Title: JPT1 (Jupiter microtubule associated homolog 1) in Chlorocebus sabaeus

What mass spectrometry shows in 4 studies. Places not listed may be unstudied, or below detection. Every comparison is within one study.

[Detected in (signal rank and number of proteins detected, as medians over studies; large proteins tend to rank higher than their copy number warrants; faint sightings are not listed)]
* Vero E6 cells  #1300 of 5100 (2 studies, 490 to 2000)
* COS-7 cells  #1900 of 7900 (1 study)
* Vero E6 cells (Chlorocebus sabaeus with Severe acute respiratory syndrome coronavirus 2)  #2000 of 4400 (3 studies, 1000 to 2500)